Title: Proteins co-purifying with StrepII-GIGYF2 from human HEK293T cells compared with mock-transfected controls

GIGYF2 and EIF4E2 (also called 4EHP) form a translational repressor complex: EIF4E2 binds the mRNA cap but cannot recruit eIF4G, so mRNAs it holds are not translated. HEK293T cells were transfected with a plasmid expressing EIF4E2 together with StrepII-tagged GIGYF2, and the complex was purified on Strep-Tactin beads from lysates containing emetine, which holds ribosomes on mRNA. Proteins recovered were compared with the same purification from mock-transfected cells.

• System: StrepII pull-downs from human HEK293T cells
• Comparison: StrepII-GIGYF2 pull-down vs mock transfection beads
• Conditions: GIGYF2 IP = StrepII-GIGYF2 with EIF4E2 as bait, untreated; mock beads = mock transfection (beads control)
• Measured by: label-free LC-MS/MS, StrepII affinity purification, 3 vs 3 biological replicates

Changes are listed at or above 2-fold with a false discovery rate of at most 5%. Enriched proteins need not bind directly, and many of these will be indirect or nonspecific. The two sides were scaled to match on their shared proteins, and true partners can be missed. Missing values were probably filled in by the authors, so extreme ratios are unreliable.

Of 710 proteins compared, 182 were enriched.

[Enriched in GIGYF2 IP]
gene name,description,factor,same direction in
GIGYF2,GRB10-interacting GYF protein 2,160-fold,3/3
RPL13,Large ribosomal subunit protein eL13,110-fold,3/3
RPL36A/RPL36AL,Large ribosomal subunit protein eL42,100-fold,3/3
RPS6,Small ribosomal subunit protein eS6,87-fold,3/3
RPL15,Large ribosomal subunit protein eL15,72-fold,3/3
RPL35,Large ribosomal subunit protein uL29,71-fold,3/3
RPL34,Large ribosomal subunit protein eL34,62-fold,3/3
RPS26/RPS26P11,Small ribosomal subunit protein eS26,55-fold,3/3
RPL29,Large ribosomal subunit protein eL29,53-fold,3/3
RPS7,Small ribosomal subunit protein eS7,53-fold,3/3
NPM1,Nucleophosmin,51-fold,3/3
PABPC4,Polyadenylate-binding protein 4,50-fold,3/3
RPL5,Large ribosomal subunit protein uL18,46-fold,3/3
RPL19,Large ribosomal subunit protein eL19,45-fold,3/3
RPL10A,Large ribosomal subunit protein uL1,44-fold,3/3
RPL7A,Large ribosomal subunit protein eL8,43-fold,3/3
RPL27,Large ribosomal subunit protein eL27,42-fold,3/3
RPL36,Large ribosomal subunit protein eL36,40-fold,3/3
RBM14,RNA-binding protein 14,37-fold,3/3
RPL17,Large ribosomal subunit protein uL22,36-fold,3/3
RPS13,Small ribosomal subunit protein uS15,36-fold,3/3
PA2G4,Proliferation-associated protein 2G4,35-fold,3/3
RPL8,Large ribosomal subunit protein uL2,35-fold,3/3
NONO,Non-POU domain-containing octamer-binding protein,34-fold,3/3
RPSA,Small ribosomal subunit protein uS2,33-fold,3/3
RPS18,Small ribosomal subunit protein uS13,33-fold,3/3
RPS17,Small ribosomal subunit protein eS17,32-fold,3/3
RPS9,Small ribosomal subunit protein uS4,31-fold,3/3
RPS24,Small ribosomal subunit protein eS24,31-fold,3/3
RPL14,Large ribosomal subunit protein eL14,30-fold,3/3
RPS15A,Small ribosomal subunit protein uS8,28-fold,3/3
RPL13A,Large ribosomal subunit protein uL13,27-fold,3/3
RPL22,Large ribosomal subunit protein eL22,26-fold,3/3
RPL32,Large ribosomal subunit protein eL32,24-fold,3/3
IGF2BP1,Insulin-like growth factor 2 mRNA-binding protein 1,24-fold,3/3
SFPQ,"Splicing factor, proline- and glutamine-rich",23-fold,3/3
RPL18,Large ribosomal subunit protein eL18,23-fold,3/3
SNRPD2,Small nuclear ribonucleoprotein Sm D2,20-fold,3/3
RPS16,Small ribosomal subunit protein uS9,19-fold,3/3
RPS2,Small ribosomal subunit protein uS5,19-fold,3/3
RPL7,Large ribosomal subunit protein uL30,19-fold,3/3
SNRPD3,Small nuclear ribonucleoprotein Sm D3,19-fold,3/3
RPS4X/RPS4Y2,"Small ribosomal subunit protein eS4, X isoform",19-fold,3/3
PABPC1/PABPC3,Polyadenylate-binding protein 1,19-fold,3/3
RPL10,Large ribosomal subunit protein uL16,18-fold,3/3
RPS3,Small ribosomal subunit protein uS3,17-fold,3/3
RPL18A,Large ribosomal subunit protein eL20,17-fold,3/3
CAPRIN1,Caprin-1,17-fold,3/3
RPL27A,Large ribosomal subunit protein uL15,17-fold,3/3
RPLP0/RPLP0P6,Large ribosomal subunit protein uL10,17-fold,3/3
U2AF2,Splicing factor U2AF 65 kDa subunit,17-fold,3/3
EIF3D,Eukaryotic translation initiation factor 3 subunit D,16-fold,3/3
RPS23,Small ribosomal subunit protein uS12,16-fold,3/3
RPL12,Large ribosomal subunit protein uL11,16-fold,3/3
EIF4E2,Eukaryotic translation initiation factor 4E type 2,16-fold,3/3
SNRPA,U1 small nuclear ribonucleoprotein A,15-fold,3/3
LRPPRC,"Leucine-rich PPR motif-containing protein, mitochondrial",14-fold,3/3
PYCR1,"Pyrroline-5-carboxylate reductase 1, mitochondrial",14-fold,3/3
RPL21,Large ribosomal subunit protein eL21,14-fold,3/3
RPL4,Large ribosomal subunit protein uL4,13-fold,3/3
SNRNP70,U1 small nuclear ribonucleoprotein 70 kDa,13-fold,3/3
RPS27,Small ribosomal subunit protein eS27,13-fold,3/3
FUS,RNA-binding protein FUS,13-fold,3/3
RPL38,Large ribosomal subunit protein eL38,13-fold,3/3
SNRPF,Small nuclear ribonucleoprotein F,13-fold,3/3
FXR1,RNA-binding protein FXR1,13-fold,3/3
EIF3C/EIF3CL,Eukaryotic translation initiation factor 3 subunit C,13-fold,3/3
STAU1,Double-stranded RNA-binding protein Staufen homolog 1,12-fold,3/3
EIF3L,Eukaryotic translation initiation factor 3 subunit L,12-fold,3/3
RPL30,Large ribosomal subunit protein eL30,10-fold,3/3
RPL24,Large ribosomal subunit protein eL24,10-fold,3/3
RPS8,Small ribosomal subunit protein eS8,10-fold,3/3
EEF2,Elongation factor 2,10-fold,3/3
RPL6,Large ribosomal subunit protein eL6,9.8-fold,3/3
RPS10/RPS10P5,Small ribosomal subunit protein eS10,9.2-fold,3/3
PYCR2,Pyrroline-5-carboxylate reductase 2,9.1-fold,3/3
ILF3,Interleukin enhancer-binding factor 3,9-fold,3/3
SND1,Staphylococcal nuclease domain-containing protein 1,8.9-fold,3/3
RPL9,Large ribosomal subunit protein uL6,8.9-fold,3/3
RPL23A,Large ribosomal subunit protein uL23,8.8-fold,3/3
DDX3X/DDX3Y,ATP-dependent RNA helicase DDX3X,8.6-fold,3/3
EIF3A,Eukaryotic translation initiation factor 3 subunit A,8.3-fold,3/3
RPS3A,Small ribosomal subunit protein eS1,8-fold,3/3
HNRNPU,Heterogeneous nuclear ribonucleoprotein U,7.9-fold,3/3
RPS20,Small ribosomal subunit protein uS10,7.8-fold,3/3
G3BP2,Ras GTPase-activating protein-binding protein 2,7.7-fold,3/3
ILF2,Interleukin enhancer-binding factor 2,7.5-fold,3/3
EIF5B,Eukaryotic translation initiation factor 5B,7.3-fold,3/3
EIF3I,Eukaryotic translation initiation factor 3 subunit I,7.2-fold,3/3
EIF3G,Eukaryotic translation initiation factor 3 subunit G,7-fold,3/3
PARP1,Poly [ADP-ribose] polymerase 1,6.8-fold,3/3
RPL3,Large ribosomal subunit protein uL3,6.8-fold,3/3
HNRNPD,Heterogeneous nuclear ribonucleoprotein D0,6.8-fold,3/3
ELAVL1,ELAV-like protein 1,6.7-fold,3/3
HNRNPL,Heterogeneous nuclear ribonucleoprotein L,6.4-fold,3/3
HNRNPA2B1,Heterogeneous nuclear ribonucleoproteins A2/B1,6.3-fold,3/3
CHLSN,Protein cholesin,6.3-fold,3/3
LARP1,La-related protein 1,6.1-fold,3/3
YWHAQ,14-3-3 protein theta,6-fold,3/3
RPS11,Small ribosomal subunit protein uS17,6-fold,3/3
RBMX,"RNA-binding motif protein, X chromosome",6-fold,3/3
RPS14,Small ribosomal subunit protein uS11,5.9-fold,3/3
DHX9,ATP-dependent RNA helicase A,5.9-fold,3/3
RPL31,Large ribosomal subunit protein eL31,5.8-fold,3/3
PRRC2C,Protein PRRC2C,5.5-fold,3/3
YWHAB,14-3-3 protein beta/alpha,5.3-fold,3/3
SRSF3,Serine/arginine-rich splicing factor 3,5.3-fold,3/3
EIF3H,Eukaryotic translation initiation factor 3 subunit H,5.1-fold,3/3
FARSB,Phenylalanine--tRNA ligase beta subunit,5.1-fold,3/3
RPS15,Small ribosomal subunit protein uS19,4.9-fold,3/3
HNRNPR,Heterogeneous nuclear ribonucleoprotein R,4.8-fold,3/3
TUBB4B/TUBB4A/TUBB8,Tubulin beta-4B chain,4.8-fold,3/3
FMR1,Fragile X messenger ribonucleoprotein 1,4.5-fold,3/3
PRKRA,Interferon-inducible double-stranded RNA-dependent protein kinase activator A,4.4-fold,3/3
DDX17,Probable ATP-dependent RNA helicase DDX17,4.4-fold,3/3
YWHAG,14-3-3 protein gamma,4.4-fold,3/3
PRPF19,Pre-mRNA-processing factor 19,4.4-fold,3/3
POLR1A,DNA-directed RNA polymerase I subunit RPA1,4.4-fold,3/3
EIF3B,Eukaryotic translation initiation factor 3 subunit B,4.3-fold,3/3
EIF3F,Eukaryotic translation initiation factor 3 subunit F,4.3-fold,3/3
DDX1,ATP-dependent RNA helicase DDX1,4.1-fold,3/3
LUC7L2,Putative RNA-binding protein Luc7-like 2,4.1-fold,3/3
HNRNPC/HNRNPCL1/HNRNPCL3/…,Heterogeneous nuclear ribonucleoproteins C1/C2,4-fold,3/3
SMC1A,Structural maintenance of chromosomes protein 1A,4-fold,3/3
SNRPB/SNRPN,Small nuclear ribonucleoprotein-associated proteins B and B',3.9-fold,3/3
G3BP1,Ras GTPase-activating protein-binding protein 1,3.9-fold,3/3
EXOSC7,Exosome complex component RRP42,3.9-fold,3/3
EXOSC4,Exosome complex component RRP41,3.7-fold,3/3
MTHFD1,"C-1-tetrahydrofolate synthase, cytoplasmic",3.7-fold,3/3
TRMT6,tRNA (adenine(58)-N(1))-methyltransferase non-catalytic subunit TRM6,3.7-fold,3/3
RUVBL2,RuvB-like 2,3.5-fold,3/3
RTCB,RNA-splicing ligase RtcB homolog,3.5-fold,3/3
RTRAF,"RNA transcription, translation and transport factor protein",3.5-fold,3/3
EIF4G1,Eukaryotic translation initiation factor 4 gamma 1,3.4-fold,3/3
IGF2BP3,Insulin-like growth factor 2 mRNA-binding protein 3,3.4-fold,3/3
HNRNPK,Heterogeneous nuclear ribonucleoprotein K,3.3-fold,3/3
CKMT1A,"Creatine kinase U-type, mitochondrial",3.3-fold,3/3
EIF4A1,Eukaryotic initiation factor 4A-I,3.3-fold,3/3
USP10,Ubiquitin carboxyl-terminal hydrolase 10,3.3-fold,3/3
FAM120A,Constitutive coactivator of PPAR-gamma-like protein 1,3.3-fold,3/3
EIF3E,Eukaryotic translation initiation factor 3 subunit E,3.3-fold,3/3
RBM4/RBM4B,RNA-binding protein 4,3.2-fold,3/3
HNRNPA1,Heterogeneous nuclear ribonucleoprotein A1,3.2-fold,3/3
TRMT1L,tRNA (guanine(27)-N(2))-dimethyltransferase,3.2-fold,3/3
FXR2,RNA-binding protein FXR2,3.2-fold,3/3
TUBB/TUBB2B/TUBB2A,Tubulin beta chain,3.2-fold,3/3
DECR1,"2,4-dienoyl-CoA reductase [(3E)-enoyl-CoA-producing], mitochondrial",3.1-fold,3/3
ABCE1,ATP-binding cassette sub-family E member 1,3-fold,3/3
PRKDC,DNA-dependent protein kinase catalytic subunit,3-fold,3/3
EIF2S3/EIF2S3B,Eukaryotic translation initiation factor 2 subunit 3,3-fold,3/3
HSP90AA1,Heat shock protein HSP 90-alpha,3-fold,3/3
EIF3K,Eukaryotic translation initiation factor 3 subunit K,2.9-fold,3/3
MOV10,Helicase MOV-10,2.9-fold,3/3
IGF2BP2,Insulin-like growth factor 2 mRNA-binding protein 2,2.9-fold,3/3
HNRNPAB,Heterogeneous nuclear ribonucleoprotein A/B,2.8-fold,3/3
TOP2A,DNA topoisomerase 2-alpha,2.8-fold,3/3
EIF3J,Eukaryotic translation initiation factor 3 subunit J,2.8-fold,3/3
SSRP1,FACT complex subunit SSRP1,2.8-fold,3/3
FAM98A,Protein FAM98A,2.7-fold,3/3
UPF1,Regulator of nonsense transcripts 1,2.7-fold,3/3
HNRNPH1,Heterogeneous nuclear ribonucleoprotein H,2.6-fold,3/3
USP9X,Ubiquitin carboxyl-terminal hydrolase 9X,2.6-fold,3/3
SUPT16H,FACT complex subunit SPT16,2.5-fold,3/3
RFC3,Replication factor C subunit 3,2.5-fold,3/3
EDF1,Endothelial differentiation-related factor 1,2.5-fold,3/3
GEMIN5,Gem-associated protein 5,2.5-fold,3/3
NACA,"Nascent polypeptide-associated complex subunit alpha, muscle-specific form",2.5-fold,3/3
XRCC5,X-ray repair cross-complementing protein 5,2.4-fold,3/3
DHX57,Putative ATP-dependent RNA helicase DHX57,2.4-fold,3/3
SRP72,Signal recognition particle subunit SRP72,2.4-fold,3/3
EIF2S2,Eukaryotic translation initiation factor 2 subunit 2,2.3-fold,3/3
DDX5,Probable ATP-dependent RNA helicase DDX5,2.3-fold,3/3
EIF4E,Eukaryotic translation initiation factor 4E,2.3-fold,3/3
EEF1G,Elongation factor 1-gamma,2.3-fold,3/3
YWHAH,14-3-3 protein eta,2.2-fold,3/3
SNRNP200,U5 small nuclear ribonucleoprotein 200 kDa helicase,2.2-fold,3/3
WDR77,Methylosome protein WDR77,2.2-fold,3/3
CCT7,T-complex protein 1 subunit eta,2.2-fold,3/3
RPL23,Large ribosomal subunit protein uL14,2.2-fold,3/3
RFC1,Replication factor C subunit 1,2-fold,3/3
CCT8,T-complex protein 1 subunit theta,2-fold,3/3
PRPF8,Pre-mRNA-processing-splicing factor 8,2-fold,3/3

Ribosomal proteins of both subunits dominate the enriched set behind the bait itself, together with RNA-binding proteins such as PABPC4, NPM1, RBM14, NONO and subunits of eIF3. This fits a complex that sits on translating or stalled mRNAs, but ribosomes are also frequent carry-over in affinity purifications.